**Bacillus subtilis yusI (Uncharacterized protein YusI)**

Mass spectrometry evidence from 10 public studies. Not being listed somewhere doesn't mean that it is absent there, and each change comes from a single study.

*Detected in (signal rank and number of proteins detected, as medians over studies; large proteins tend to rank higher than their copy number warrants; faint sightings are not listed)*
- cultured cells — rank 470 of 1700 (6 studies, 270 to 1000)
- spores and germinating cells — rank 590 of 1500 (1 study)
- spores — rank 670 of 1500 (2 studies, 550 to 800)
- pellicle biofilm — rank 860 of 2500 (1 study)